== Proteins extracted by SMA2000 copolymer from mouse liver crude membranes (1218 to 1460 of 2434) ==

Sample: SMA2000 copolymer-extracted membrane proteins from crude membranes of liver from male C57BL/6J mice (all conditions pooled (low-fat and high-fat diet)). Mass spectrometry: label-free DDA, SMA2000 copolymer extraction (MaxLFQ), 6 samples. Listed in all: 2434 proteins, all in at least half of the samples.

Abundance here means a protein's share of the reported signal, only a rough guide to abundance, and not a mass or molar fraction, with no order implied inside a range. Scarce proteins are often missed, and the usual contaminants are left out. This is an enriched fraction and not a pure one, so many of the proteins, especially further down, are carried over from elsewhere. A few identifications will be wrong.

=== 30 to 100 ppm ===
- Abcb10: known location: mitochondrion
- Acad8: known location: mitochondrion
- Acnat1: known location: peroxisome
- Acot13: known location: cytoplasm and cytosol
- Acot8: known location: peroxisome
- Acp1: known location: cytoplasm
- Acsm5: known location: mitochondrion
- Acss2: known location: cytoplasm and cytosol
- Actbl2: known location: cytoplasm and cytoskeleton
- Actr1b: known location: cytoplasm and cytoskeleton
- Agmo: known location: endoplasmic reticulum
- Ahsa1: known location: cytoplasm and cytosol
- Aimp2: known location: cytoplasm and cytosol
- Aldh5a1: known location: mitochondrion
- Aldoa: known location: cytoplasm and myofibril
- Amacr: known location: peroxisome and mitochondrion
- Anxa1: known location: nucleus and cytoplasm
- Anxa11: known location: cytoplasm and melanosome
- Anxa3
- Ap1b1: known location: cytoplasmic vesicle and clathrin-coated vesicle membrane
- Apeh: known location: cytoplasm
- Apex1: known location: nucleus and nucleolus
- Apoc4: known location: secreted
- Aqp9: known location: cell membrane and basolateral cell membrane
- Arpc1b: known location: cytoplasm and cytoskeleton
- Arpc5: known location: cytoplasm and cytoskeleton
- Asah1: known location: lysosome and secreted
- Asph: known location: endoplasmic reticulum and sarcoplasmic reticulum membrane
- Atox1
- Atp13a1: known location: endoplasmic reticulum
- Atp6v0d1: known location: membrane and lysosome
- Atp6v1b2: known location: apical cell membrane and melanosome
- Bcl2l13: known location: mitochondrion
- Bgn: known location: secreted and extracellular space
- Blmh: known location: cytoplasm and cytoplasmic granule
- Bri3bp: known location: mitochondrion
- Bzw1
- C8g: known location: secreted and target cell membrane
- Ca2: known location: cytoplasm and cell membrane
- Cdc42bpb: known location: cytoplasm and cell membrane
- Ces1e: known location: endoplasmic reticulum and microsome membrane
- Cfh: known location: secreted
- Cfl2: known location: nucleus and cytoplasm
- Chchd2: known location: nucleus and mitochondrion
- Chchd4: known location: mitochondrion
- Clptm1: known location: membrane
- Cmas: known location: nucleus
- Cmpk1: known location: nucleus and cytoplasm
- Cops6: known location: cytoplasm and nucleus
- Crot: known location: peroxisome
- Csnk2b: known location: nucleus
- Ctnnd1: known location: cell junction and adherens junction
- Ctsb: known location: lysosome and melanosome
- Cxadr: known location: cell membrane and basolateral cell membrane
- Cyp4a10: known location: endoplasmic reticulum and microsome membrane
- Cyp4b1: known location: endoplasmic reticulum and microsome membrane
- Dcakd
- Ddx3x: known location: cell membrane and nucleus
- Dhrs7b: known location: endoplasmic reticulum
- Dkc1: known location: nucleus and nucleolus
- Dmac1: known location: mitochondrion
- Dnaja3: known location: mitochondrion and cytoplasm
- Dpm1: known location: endoplasmic reticulum
- Ecsit: known location: cytoplasm and nucleus
- Eef1e1: known location: cytoplasm and nucleus
- Eif3e: known location: cytoplasm and nucleus
- Eif3h: known location: cytoplasm
- Eif3m: known location: cytoplasm
- Eif5b: known location: cytoplasm
- Emc10: known location: secreted and endoplasmic reticulum
- Emc8: known location: endoplasmic reticulum
- Enpp1: known location: cell membrane and basolateral cell membrane
- Entpd5: known location: endoplasmic reticulum and secreted
- F2
- Fabp2: known location: cytoplasm
- Fam210b: known location: mitochondrion
- Fam234a: known location: membrane
- Fkbp11: known location: membrane
- Fkbp2: known location: endoplasmic reticulum
- Flnb: known location: cytoplasm and cell cortex
- Flot2: known location: cell membrane and membrane
- Fmo2: known location: microsome membrane and endoplasmic reticulum
- Fus: known location: nucleus
- Gadd45gip1: known location: mitochondrion and nucleus
- Galk1
- Galm: known location: cytoplasm
- Gckr: known location: cytoplasm and nucleus
- Gclc
- Gk: known location: mitochondrion and nucleus
- Gnas: known location: cell membrane
- Gnb1
- Gne: known location: cytoplasm and cytosol
- Gng5: known location: cell membrane
- Gstm2: known location: cytoplasm
- Gsto1: known location: cytoplasm and cytosol
- Gstt2: known location: cytoplasm and cytosol
- Gys1
- H1-1: known location: nucleus and chromosome
- Hao1: known location: peroxisome
- Hdgf: known location: nucleus and cytoplasm
- Hmgn2: known location: nucleus and cytoplasm
- Hnrnpa1: known location: nucleus and cytoplasm
- Hpx: known location: secreted
- Hspg2: known location: secreted and extracellular space
- Hsph1: known location: cytoplasm and nucleus
- Htra2: known location: mitochondrion
- Iars2: known location: mitochondrion
- Icam1: known location: membrane
- Ifitm3: known location: cell membrane and late endosome membrane
- Itga1: known location: membrane
- Jagn1: known location: endoplasmic reticulum
- Kyat3
- Lactb2: known location: mitochondrion
- Ldah: known location: lipid droplet and endoplasmic reticulum
- Letmd1: known location: mitochondrion and nucleus
- Lonp2: known location: peroxisome
- Macrod1: known location: nucleus
- Magoh: known location: nucleus and cytoplasm
- Maip1: known location: mitochondrion
- Maoa: known location: mitochondrion
- Mavs: known location: mitochondrion and peroxisome
- Metap1: known location: cytoplasm
- Mpst: known location: cytoplasm and mitochondrion
- Mri1: known location: cytoplasm and nucleus
- Mrpl10: known location: mitochondrion
- Mrpl16: known location: mitochondrion
- Mrpl2: known location: mitochondrion
- Mrpl21: known location: mitochondrion
- Mrpl22: known location: mitochondrion
- Mrpl27: known location: mitochondrion
- Mrpl37: known location: mitochondrion
- Mrpl39: known location: mitochondrion
- Mrpl4: known location: mitochondrion
- Mrpl43: known location: mitochondrion
- Mrpl45: known location: mitochondrion
- Mrpl46: known location: mitochondrion
- Mrpl50: known location: mitochondrion
- Mrpl58: known location: mitochondrion
- Mrpl9: known location: mitochondrion
- Mrps11: known location: mitochondrion
- Mrps15: known location: mitochondrion
- Mrps16: known location: mitochondrion
- Mrps17: known location: mitochondrion
- Mrps18a: known location: mitochondrion
- Mrps26: known location: mitochondrion
- Mrps28: known location: mitochondrion
- Mrps31: known location: mitochondrion
- Mrps33: known location: mitochondrion
- Mrps34: known location: mitochondrion
- Mrps5: known location: mitochondrion
- Mrps6: known location: mitochondrion
- mt-Nd2: known location: mitochondrion
- Mtfp1: known location: mitochondrion
- Mup3: known location: secreted
- Myl11
- Naa15: known location: cytoplasm and nucleus
- Nampt: known location: nucleus and cytoplasm
- Nap1l1: known location: nucleus and cytoplasm
- Ndrg1: known location: cytoplasm and cytosol
- Ndufa1: known location: mitochondrion
- Ndufaf4: known location: mitochondrion and membrane
- Nit2: known location: cytoplasm
- Nme1: known location: cytoplasm and nucleus
- Nono: known location: nucleus and nucleolus
- Nop56: known location: nucleus and nucleolus
- Npc1: known location: late endosome membrane and lysosome
- Odr4: known location: membrane
- P01864, Ig gamma-2A chain C region secreted form: known location: secreted
- Pafah2: known location: cytoplasm and membrane
- Paics
- Park7: known location: cell membrane and cytoplasm
- Pck1: known location: cytoplasm and cytosol
- Pcyt1a: known location: cytoplasm and cytosol
- Pdcd4: known location: nucleus and cytoplasm
- Pdcd6ip: known location: cytoplasm and cytosol
- Pdxk: known location: cytoplasm and cytosol
- Pex11g: known location: peroxisome
- Pex3: known location: peroxisome
- Pfkl: known location: cytoplasm
- Phka2: known location: cell membrane
- Pigr: known location: cell membrane and secreted
- Plpp3: known location: cell membrane and basolateral cell membrane
- Pls3: known location: cytoplasm
- Pnpt1: known location: cytoplasm and mitochondrion
- Ppm1a: known location: nucleus and cytoplasm
- Ppp2ca: known location: cytoplasm and nucleus
- Prdx4: known location: cytoplasm and endoplasmic reticulum
- Psme2
- Ptcd3: known location: mitochondrion
- Ptges3: known location: cytoplasm
- Ptgr3: known location: peroxisome
- Ptms
- Pxmp4: known location: peroxisome
- Q8WUR0, Protein C19orf12 homolog: known location: mitochondrion and endoplasmic reticulum
- Rab32: known location: mitochondrion and cytoplasmic vesicle
- Rab5b: known location: cell membrane and early endosome membrane
- Rbbp4: known location: nucleus and chromosome
- RTRAF: known location: nucleus and cytoplasm
- Sco2: known location: mitochondrion
- Sdf2: known location: secreted
- Sdf2l1: known location: endoplasmic reticulum
- Sec13: known location: cytoplasmic vesicle and copii-coated vesicle membrane
- Sel1l: known location: endoplasmic reticulum
- Set: known location: cytoplasm and cytosol
- Slc25a25: known location: mitochondrion
- Slc25a44: known location: mitochondrion
- Slc25a45: known location: mitochondrion
- Slc29a1: known location: basolateral cell membrane and apical cell membrane
- Slc2a9: known location: basolateral cell membrane and apical cell membrane
- Slc39a14: known location: cell membrane and apical cell membrane
- Slc67a1: known location: apical cell membrane
- Smu1: known location: cytoplasm and nucleus
- Snrpa: known location: nucleus
- Sntb1: known location: cell membrane and sarcolemma
- Snu13: known location: nucleus and nucleolus
- Srd5a1: known location: microsome membrane and endoplasmic reticulum
- Srp19: known location: cytoplasm and nucleus
- Srp9: known location: cytoplasm
- Stard5
- Sult1d1: known location: cytoplasm
- Surf1: known location: mitochondrion
- Syvn1: known location: endoplasmic reticulum
- Tfr2: known location: cell membrane and cytoplasm
- Thrsp: known location: nucleus and cytoplasm
- Tmem135: known location: mitochondrion and peroxisome
- Tmem41b: known location: endoplasmic reticulum and endomembrane system
- Tmx2: known location: endoplasmic reticulum and mitochondrion
- Tspo: known location: mitochondrion and membrane
- Ttc36
- Ttc38
- Txndc15: known location: cell projection and cilium membrane
- Uba52: known location: cytoplasm and nucleus
- Ube2n: known location: nucleus and cytoplasm
- Ufc1
- Ufm1: known location: nucleus and cytoplasm
- Vars1
- Vcl: known location: cell membrane and cell junction
- Vim: known location: cytoplasm and cytoskeleton
- Vkorc1l1: known location: endoplasmic reticulum
- Vps29: known location: cytoplasm and membrane
- Xylb
- Ywhae: known location: nucleus and cytoplasm
- Ywhaq: known location: cytoplasm